**At2g25770 (Polyketide cyclase/dehydrase and lipid transport superfamily protein), Arabidopsis thaliana [AT2G25770]**

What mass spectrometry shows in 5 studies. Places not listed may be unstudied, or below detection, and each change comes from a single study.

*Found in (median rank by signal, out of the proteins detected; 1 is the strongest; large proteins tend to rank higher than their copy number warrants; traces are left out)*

• seed  rank 390 of 4400 (2 studies, 360 to 420)
• dry seed  rank 670 of 2800 (1 study)

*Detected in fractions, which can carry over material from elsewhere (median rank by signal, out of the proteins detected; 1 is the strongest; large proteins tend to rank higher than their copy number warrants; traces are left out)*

• seed, monosomes  rank 1200 of 6300 (1 study)

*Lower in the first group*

• imbibed (48 h) vs after-ripened seeds, monosomal fraction [seeds of Arabidopsis thaliana accession Col-0]: 4.3-fold (n=3)
• imbibed (48 h) vs freshly harvested seeds, polysomal fraction [seeds of Arabidopsis thaliana accession Col-0]: 5.3-fold (n=3)
• 24 h white light vs 0 h (etiolated) [whole seedlings of Arabidopsis thaliana Col-0 grown 3 days in the dark]: 1.9-fold (n=3)
• 48 h white light vs 0 h (etiolated) [whole seedlings of Arabidopsis thaliana Col-0 grown 3 days in the dark]: 4.5-fold (n=3)
• 72 h white light vs 0 h (etiolated) [whole seedlings of Arabidopsis thaliana Col-0 grown 3 days in the dark]: 9.7-fold (n=3)
• 96 h white light vs 0 h (etiolated) [whole seedlings of Arabidopsis thaliana Col-0 grown 3 days in the dark]: 16-fold (n=3)